## Large ribosomal subunit protein mL49 (mRpL49) in Drosophila melanogaster [Q9VYI3]

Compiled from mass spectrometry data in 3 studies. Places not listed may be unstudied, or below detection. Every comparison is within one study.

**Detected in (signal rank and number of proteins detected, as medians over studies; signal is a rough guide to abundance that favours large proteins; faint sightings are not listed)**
flight muscle — #920 of 2200 (1 study)
larva — #2300 of 5000 (1 study)
testis — #3000 of 5700 (1 study)
prepupa — #3800 of 6900 (1 study)